## Sus scrofa LOC100523668, GB1/RHD3-type G domain-containing protein

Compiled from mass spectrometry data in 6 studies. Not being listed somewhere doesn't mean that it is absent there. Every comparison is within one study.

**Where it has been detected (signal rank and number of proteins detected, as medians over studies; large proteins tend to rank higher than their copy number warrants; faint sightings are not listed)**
  endometrium  #280 of 5100 (1 study)
  lung  #530 of 4600 (1 study)
  kidney  #1200 of 3300 (1 study)
  liver  #1900 of 5600 (1 study)
  lung  #3600 of 6100 (1 study)

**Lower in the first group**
  backfat of Ningxiang barrow pigs | 240 days vs 60 days of age | 1.4× (n=3)